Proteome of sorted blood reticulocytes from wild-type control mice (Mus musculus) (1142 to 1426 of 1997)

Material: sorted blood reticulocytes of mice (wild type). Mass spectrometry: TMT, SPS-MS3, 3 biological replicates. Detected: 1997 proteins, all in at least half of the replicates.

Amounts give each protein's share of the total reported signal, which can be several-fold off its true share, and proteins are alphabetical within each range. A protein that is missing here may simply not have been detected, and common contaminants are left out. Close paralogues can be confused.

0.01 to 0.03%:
gene	accession	protein_name
1700037H04Rik	F8WIU1	RIKEN cDNA 1700037H04 gene
Abcb4	P21440	Phosphatidylcholine translocator ABCB4
Abcb6	Q9DC29	ATP-binding cassette sub-family B member 6
Abcb7	Q61102	Iron-sulfur clusters transporter ABCB7, mitochondrial
Acaca	Q5SWU9	Acetyl-CoA carboxylase 1
Acad9	Q8JZN5	Complex I assembly factor ACAD9, mitochondrial
Acadvl	P50544	Very long-chain specific acyl-CoA dehydrogenase, mitochondrial
Acat2	Q8CAY6	Acetyl-CoA acetyltransferase, cytosolic
Acly	Q3V117	ATP-citrate synthase
Acy1	A0A0R4J050	N-acyl-L-amino-acid amidohydrolase
Aifm1	Q9Z0X1	Apoptosis-inducing factor 1, mitochondrial
Akap13	A0A140LJJ5	A-kinase anchor protein 13
Apol8	A2VDH7	Apolipoprotein L 8
Arhgap1	A2AH25	Rho GTPase-activating protein 1
Arhgap17	Q3UIA2	Rho GTPase-activating protein 17
Arl6ip5	Q8R5J9	PRA1 family protein 3
Arpc1a	Q9R0Q6	Actin-related protein 2/3 complex subunit 1A
Arpc5l	Q9D898	Actin-related protein 2/3 complex subunit 5-like protein
Asb1	Q9WV74	Ankyrin repeat and SOCS box protein 1
Asl	Q91YI0	Argininosuccinate lyase
Aspscr1	Q8VBT9	Tether containing UBX domain for GLUT4
Atg2a	Q6P4T0	Autophagy-related protein 2 homolog A
Atg3	Q9CPX6	Ubiquitin-like-conjugating enzyme ATG3
Atg4b	A0A0R4J065	Cysteine protease
Atp2b1	G5E829	Plasma membrane calcium-transporting ATPase 1
Babam1	Q3UI43	BRISC and BRCA1-A complex member 1
Bag1	F6TCF9	BAG family molecular chaperone regulator 1
Banf1	O54962	Barrier-to-autointegration factor
Bcat2	O35855	Branched-chain-amino-acid aminotransferase, mitochondrial
Brcc3	P46737	Lys-63-specific deubiquitinase BRCC36
Btk	P35991	Tyrosine-protein kinase BTK
Bzw2	Q91VK1	eIF5-mimic protein 1
Cab39	Q06138	Calcium-binding protein 39
Capg	Q99LB4	Macrophage-capping protein
Cdc42	P60766	Cell division control protein 42 homolog
Cep76	Q0VEJ0	Centrosomal protein of 76 kDa
Clcn3	E9Q2I1	Chloride channel protein
Cltb	Q6IRU5	Clathrin light chain B
Cops6	O88545	COP9 signalosome complex subunit 6
Cops7a	Q9CZ04	COP9 signalosome complex subunit 7a
Cox6b1	P56391	Cytochrome c oxidase subunit 6B1
Cox7a2	P48771	Cytochrome c oxidase subunit 7A2, mitochondrial
Cr1l	Q64735	Complement component receptor 1-like protein
Csde1	Q91W50	Cold shock domain-containing protein E1
Csrp1	P97315	Cysteine and glycine-rich protein 1
Cyrib	Q921M7	CYFIP-related Rac1 interactor B
Dctn2	Q99KJ8	Dynactin subunit 2
Ddost	O54734	Dolichyl-diphosphooligosaccharide--protein glycosyltransferase 48 kDa subunit
Ddt	O35215	D-dopachrome decarboxylase
Ddx39b	Q9Z1N5	Spliceosome RNA helicase Ddx39b
Diablo	Q9JIQ3	Diablo IAP-binding mitochondrial protein
Dis3l2	Q8CI75	DIS3-like exonuclease 2
Dnajc5	P60904	DnaJ homolog subfamily C member 5
Dnpep	Q3TVK3	Aspartyl aminopeptidase
Dop1b	Q3UHQ6	Protein DOP1B
Echs1	Q8BH95	Enoyl-CoA hydratase, mitochondrial
Ehd3	Q9QXY6	EH domain-containing protein 3
Eif1a	A0A494BB95	Eukaryotic translation initiation factor 4C
Eif2b2	Q99LD9	Translation initiation factor eIF2B subunit beta
Eif2b4	D3Z780	Translation initiation factor eIF-2B subunit delta
Eif2s3x	Q9Z0N1	Eukaryotic translation initiation factor 2 subunit 3, X-linked
Eif4g2	Q62448	Eukaryotic translation initiation factor 4 gamma 2
Elavl1	P70372	ELAV-like protein 1
Eloc	A0A087WNT1	Elongin-C
Elp3	Q9CZX0	Elongator complex protein 3
Endod1	Q8C522	Endonuclease domain-containing 1 protein
Epb41l1	E9PV14	Band 4.1-like protein 1
Exoc3	Q6KAR6	Exocyst complex component 3
Exoc7	O35250	Exocyst complex component 7
Fahd1	Q8R0F8	Oxaloacetate tautomerase FAHD1, mitochondrial
Fam114a2	Q8VE88	Protein FAM114A2
Fam210b	Q9D8B6	Protein FAM210B, mitochondrial
Fbxo9	Q8BK06	F-box only protein 9
Flnc	Q8VHX6	Filamin-C
Fnta	Q61239	Protein farnesyltransferase/geranylgeranyltransferase type-1 subunit alpha
G3bp2	P97379	Ras GTPase-activating protein-binding protein 2
Ganab	Q8BHN3	Neutral alpha-glucosidase AB
Get4	Q9D1H7	Golgi to ER traffic protein 4 homolog
Glrx5	Q80Y14	Glutaredoxin-related protein 5, mitochondrial
Glud1	P26443	Glutamate dehydrogenase 1, mitochondrial
Gmds	Q8K0C9	GDP-mannose 4,6 dehydratase
Gmppa	Q922H4	Mannose-1-phosphate guanylyltransferase regulatory subunit alpha
Gnpda1	O88958	Glucosamine-6-phosphate deaminase 1
Gpd2	Q64521	Glycerol-3-phosphate dehydrogenase, mitochondrial
Grhpr	Q91Z53	Glyoxylate reductase/hydroxypyruvate reductase
Gsta4	P24472	Glutathione S-transferase A4
Gsto1	O09131	Glutathione S-transferase omega-1
Hdhd2	Q3UGR5	Haloacid dehalogenase-like hydrolase domain-containing protein 2
Heatr3	Q8BQM4	HEAT repeat-containing protein 3
Herc6	F2Z461	E3 ISG15--protein ligase Herc6
Hgh1	Q8C3I8	Protein HGH1 homolog
Hnrnpa2b1	O88569	Heterogeneous nuclear ribonucleoproteins A2/B1
Hnrnpa3	Q8BG05	Heterogeneous nuclear ribonucleoprotein A3
Hnrnpdl	D3YTQ3	Heterogeneous nuclear ribonucleoprotein D-like
Hypk	Q9CR41	Huntingtin-interacting protein K
Idi1	G3XA48	Isopentenyl-diphosphate Delta-isomerase
Ighg1	P01869	Ig gamma-1 chain C region, membrane-bound form
Ireb2	Q811J3	Iron-responsive element-binding protein 2
Isoc1	Q91V64	Isochorismatase domain-containing protein 1
Itsn2	B2RR82	Intersectin-2
Kpna6	O35345	Importin subunit alpha-7
Larp4b	Q6A0A2	La-related protein 4B
Lcp1	Q61233	Plastin-2
Letm1	Q9Z2I0	Mitochondrial proton/calcium exchanger protein
Lgals9	G3X9T7	Galectin-9
Lpin2	E9PWN0	Phosphatidate phosphatase
Lrpap1	P55302	Alpha-2-macroglobulin receptor-associated protein
Lrrc57	Q9D1G5	Leucine-rich repeat-containing protein 57
Lztfl1	Q9JHQ5	Leucine zipper transcription factor-like protein 1
Map1s	Q8C052	Microtubule-associated protein 1S
Map2k4	P47809	Dual specificity mitogen-activated protein kinase kinase 4
Mapre2	Q8R001	Microtubule-associated protein RP/EB family member 2
Mbp	P04370	Myelin basic protein
Micall2	Q3TN34	MICAL-like protein 2
Minpp1	Q9Z2L6	Multiple inositol polyphosphate phosphatase 1
Mkln1	O89050	Muskelin
Mkrn1	Q8C5V4	RING-type E3 ubiquitin transferase
Mri1	Q9CQT1	Methylthioribose-1-phosphate isomerase
Mtch2	Q791V5	Mitochondrial carrier homolog 2
Mtor	Q9JLN9	Serine/threonine-protein kinase mTOR
Mtpn	P62774	Myotrophin
Mtx1	A0A6I8MWZ8	Metaxin-1
Mvp	E9Q3X0	Major vault protein
Myl6b	Q8CI43	Myosin light chain 6B
Myo18a	E9QAX2	Unconventional myosin-XVIIIa
Naa20	Q9DB82	N-alpha-acetyltransferase 20
Naa25	Q8BWZ3	N-alpha-acetyltransferase 25, NatB auxiliary subunit
Napg	D3Z4B2	Gamma-soluble NSF attachment protein
Ndufb7	Q9CR61	NADH dehydrogenase [ubiquinone] 1 beta subcomplex subunit 7
Nedd1	P33215	Protein NEDD1
Nedd4l	A0A494BAX0	HECT-type E3 ubiquitin transferase
Nit1	Q8VDK1	Deaminated glutathione amidase
Nqo1	Q64669	NAD(P)H dehydrogenase [quinone] 1
Nubp1	Q9R060	Cytosolic Fe-S cluster assembly factor NUBP1
Nutf2	P61971	Nuclear transport factor 2
Osbpl8	B9EJ86	Oxysterol-binding protein-related protein 8
Pacs1	Q8K212	Phosphofurin acidic cluster sorting protein 1
Parp9	Q8CAS9	Protein mono-ADP-ribosyltransferase PARP9
Pcnp	Q6P8I4	PEST proteolytic signal-containing nuclear protein
Pdhx	Q8BKZ9	Pyruvate dehydrogenase protein X component, mitochondrial
Pdia4	A0A0R4J0Z1	Protein disulfide-isomerase A4
Pdia6	Q3TML0	Protein disulfide-isomerase A6
Pfkp	Q8C605	ATP-dependent 6-phosphofructokinase
Pgm3	Q9CYR6	Phosphoacetylglucosamine mutase
Pip4k2c	Q91XU3	Phosphatidylinositol 5-phosphate 4-kinase type-2 gamma
Pkm	P52480	Pyruvate kinase PKM
Plekhf2	Q91WB4	Pleckstrin homology domain-containing family F member 2
Ppme1	Q8BVQ5	Protein phosphatase methylesterase 1
Ppp6r1	Q7TSI3	Serine/threonine-protein phosphatase 6 regulatory subunit 1
Prkab1	Q9R078	5'-AMP-activated protein kinase subunit beta-1
Prkar1a	Q9DBC7	cAMP-dependent protein kinase type I-alpha regulatory subunit
Prps2	Q9CS42	Ribose-phosphate pyrophosphokinase 2
Prrc1	Q3UPH1	Protein PRRC1
Ptrhd1	D3Z4S3	Putative peptidyl-tRNA hydrolase PTRHD1
Qdpr	Q8BVI4	Dihydropteridine reductase
QNG1	G3X8U3	Queuosine 5'-phosphate N-glycosylase/hydrolase
Rab1a	P62821	Ras-related protein Rab-1A
Rab3gap2	E9QKE4	Rab3 GTPase-activating protein non-catalytic subunit
Ranbp10	A0A0R4J0G4	Ran-binding protein 10
Ranbp2	Q9ERU9	E3 SUMO-protein ligase RanBP2
Rer1	Q9CQU3	Protein RER1
Rida	P52760	2-iminobutanoate/2-iminopropanoate deaminase
Rmdn3	Q3UJU9	Regulator of microtubule dynamics protein 3
Rpl38	Q9JJI8	Large ribosomal subunit protein eL38
Saal1	Q9D2C2	Protein SAAL1
Sarg	Q8BI29	Specifically androgen-regulated gene protein
Scfd1	Q8BRF7	Sec1 family domain-containing protein 1
Sdsl	Q8R238	Serine dehydratase-like
Sec23b	Q9D662	Protein transport protein Sec23B
Serpina1a	A0A0A0MQA3	Alpha-1-antitrypsin 1-1
Sfxn1	Q99JR1	Sideroflexin-1
Sh3gl1	Q62419	Endophilin-A2
Sipa1	E9Q0Y4	Signal-induced proliferation-associated protein 1
Skic2	Q6NZR5	Superkiller complex protein 2
Slc16a10	Q3U9N9	Monocarboxylate transporter 10
Slc1a5	Q9ESU7	Amino acid transporter
Smyd5	Q3TYX3	Protein-lysine N-trimethyltransferase SMYD5
Sod1	P08228	Superoxide dismutase [Cu-Zn]
Sox6	A0A0U1RNW8	Transcription factor SOX-6
Spag9	Q58A65	C-Jun-amino-terminal kinase-interacting protein 4
Sphk1	Q8CI15	Sphingosine kinase 1
Spr	Q91XH5	Sepiapterin reductase
Srp9	P49962	Signal recognition particle 9 kDa protein
Srsf6	Q3TWW8	Serine/arginine-rich splicing factor 6
Ssna1	Q9JJ94	Microtubule nucleation factor SSNA1
Stat1	A0A087WSP5	Signal transducer and activator of transcription
Stk3	Q9JI10	Serine/threonine-protein kinase 3
Stx2	Q80W45	Syntaxin-2
Stx7	Q8BH40	Syntaxin-7
Tatdn1	Q6P8M1	Deoxyribonuclease TATDN1
Tbc1d15	Q9CXF4	TBC1 domain family member 15
Tbcb	Q9D1E6	Tubulin-folding cofactor B
Tbce	Q8CIV8	Tubulin-specific chaperone E
Tcp11l2	Q8K1H7	T-complex protein 11-like protein 2
Thg1l	Q9CY52	Probable tRNA(His) guanylyltransferase
Tmed2	Q9R0Q3	Transmembrane emp24 domain-containing protein 2
Tmx4	Q8C0L0	Thioredoxin-related transmembrane protein 4
Tnrc6b	Q8BKI2	Trinucleotide repeat-containing gene 6B protein
Tom1l1	Q923U0	TOM1-like protein 1
Tomm20	Q9DCC8	Mitochondrial import receptor subunit TOM20 homolog
Trap1	Q9CQN1	Heat shock protein 75 kDa, mitochondrial
Trappc4	Q9ES56	Trafficking protein particle complex subunit 4
Ttn	A0A5K1VVQ9	Titin
Tubgcp3	P58854	Gamma-tubulin complex component 3
Ube2c	Q9D1C1	Ubiquitin-conjugating enzyme E2 C
Ube2i	P63280	SUMO-conjugating enzyme UBC9
Ube2z	Q3UE37	Ubiquitin-conjugating enzyme E2 Z
Ube3a	O08759	Ubiquitin-protein ligase E3A
Ube3c	Q80U95	Ubiquitin-protein ligase E3C
Ube4b	A0A5F8MP95	Ubiquitin conjugation factor E4 B
Ubr2	Q6WKZ8	E3 ubiquitin-protein ligase UBR2
Ubxn4	A0A0R4J078	UBX domain-containing protein 4
Ufc1	Q9CR09	Ubiquitin-fold modifier-conjugating enzyme 1
Umps	P13439	Uridine 5'-monophosphate synthase
Unk	Q8BL48	RING finger protein unkempt homolog
Upf2	A2AT37	Regulator of nonsense transcripts 2
Upf3b	Q3ULL6	UPF3 regulator of nonsense transcripts homolog B (yeast)
Uqcrh	P99028	Cytochrome b-c1 complex subunit 6, mitochondrial
Vac14	Q80WQ2	Protein VAC14 homolog
Vps11	Q91W86	Vacuolar protein sorting-associated protein 11 homolog
Vps13a	Q5H8C4	Intermembrane lipid transfer protein VPS13A
Vps25	Q9CQ80	Vacuolar protein-sorting-associated protein 25
Vps28	Q9D1C8	Vacuolar protein sorting-associated protein 28 homolog
Vps36	Q91XD6	Vacuolar protein-sorting-associated protein 36
Wdr48	Q8BH57	WD repeat-containing protein 48
Ythdf1	A2AWN8	YTH domain-containing family protein 1

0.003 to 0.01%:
gene_name	accession	name
Actn4	A0A1L1SV25	Alpha-actinin-4
Afg3l2	Q8JZQ2	Mitochondrial inner membrane m-AAA protease component AFG3L2
Akr7a2	Q8CG76	Aflatoxin B1 aldehyde reductase member 2
Arf6	P62331	ADP-ribosylation factor 6
Atp6v1d	P57746	V-type proton ATPase subunit D
Braf	P28028	Serine/threonine-protein kinase B-raf
Carnmt1	Q80UY1	Carnosine N-methyltransferase
Ccs	Q9WU84	Copper chaperone for superoxide dismutase
Cda	P56389	Cytidine deaminase
Chmp5	Q9D7S9	Charged multivesicular body protein 5
Clns1a	Q923F1	Chloride channel, nucleotide sensitive 1A
Cluh	A0A0R4J140	Clustered mitochondria protein homolog
Cnot10	Q8BH15	CCR4-NOT transcription complex subunit 10
Cnot3	Q8K0V4	CCR4-NOT transcription complex subunit 3
Copg1	Q9QZE5	Coatomer subunit gamma-1
Cops8	Q8VBV7	COP9 signalosome complex subunit 8
Crip1	A0A0G2JEK2	Cysteine-rich protein 1
Ctps2	P70303	CTP synthase 2
Dmxl1	F8WGX5	DmX-like protein 1
Fth1	P09528	Ferritin heavy chain
Gmfb	Q9CQI3	Glia maturation factor beta
Gnas	Q6R0H7	Guanine nucleotide-binding protein G(s) subunit alpha isoforms XLas
Gnl1	P36916	Guanine nucleotide-binding protein-like 1
Gyg	K3W4S6	Glycogenin
H1-5	P43276	Histone H1.5
H4c1	P62806	Histone H4
Hcls1	P49710	Hematopoietic lineage cell-specific protein
Htra2	Q9JIY5	Serine protease HTRA2, mitochondrial
Lancl1	O89112	Glutathione S-transferase LANCL1
Larp1b	F6U5V1	La ribonucleoprotein domain family, member 1B
Lrrc20	Q8CI70	Leucine-rich repeat-containing protein 20
Mavs	Q8VCF0	Mitochondrial antiviral-signaling protein
Mgst3	Q9CPU4	Glutathione S-transferase 3, mitochondrial
Mob4	Q6PEB6	MOB-like protein phocein
Nt5dc1	Q8C5P5	5'-nucleotidase domain-containing protein 1
Nudt19	P11930	Acyl-coenzyme A diphosphatase NUDT19
Optn	Q8K3K8	Optineurin
Pank4	Q80YV4	4'-phosphopantetheine phosphatase
Phactr4	Q501J7	Phosphatase and actin regulator 4
Pin4	Q9CWW6	Peptidyl-prolyl cis-trans isomerase NIMA-interacting 4
Ppp2r5d	Q7TNL5	Serine/threonine-protein phosphatase 2A 56 kDa regulatory subunit
Prmt8	Q6PAK3	Protein arginine N-methyltransferase 8
Prune1	Q8BIW1	Exopolyphosphatase PRUNE1
Rabep1	O35551	Rab GTPase-binding effector protein 1
Reep5	G3X8R0	Receptor expression-enhancing protein
Relch	E9QM90	RAB11-binding protein RELCH
Rhag	Q9QUT0	Ammonium transporter Rh type A
Rwdd1	Q9CQK7	RWD domain-containing protein 1
Tjp1	P39447	Tight junction protein 1
Top3b	Q9Z321	DNA topoisomerase 3-beta-1
Tsg101	Q61187	Tumor susceptibility gene 101 protein
Tspan8	Q8R3G9	Tetraspanin-8
Ttc1	Q91Z38	Tetratricopeptide repeat protein 1
Tuba1b	P05213	Tubulin alpha-1B chain
Tyms	P07607	Thymidylate synthase
Ufm1	P61961	Ubiquitin-fold modifier 1
Usp45	Q8K387	Ubiquitin carboxyl-terminal hydrolase 45
Wdr77	Q99J09	Methylosome protein WDR77
Xpot	Q9CRT8	Exportin-T